Tsf2 – Transferrin 2, Drosophila melanogaster [Q9VTZ5]

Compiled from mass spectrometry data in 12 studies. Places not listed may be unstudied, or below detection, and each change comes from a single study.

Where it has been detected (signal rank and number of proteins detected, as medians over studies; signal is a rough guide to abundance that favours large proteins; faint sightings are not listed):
head; rank 760 of 4600 (4 studies, 580 to 1200)
male accessory gland; rank 650 of 1500 (1 study)
female reproductive tract; rank 790 of 1700 (1 study)
whole body; rank 1200 of 3100 (3 studies, 1200 to 1300)
prepupa; rank 2200 of 6900 (1 study)
testis; rank 2100 of 5700 (1 study)
larva; rank 2100 of 5100 (2 studies, 1700 to 2600)
flight muscle; rank 1500 of 2200 (1 study)

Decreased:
salm knockdown vs wild type — indirect flight muscles of adult Drosophila melanogaster — 1.4× (n=2)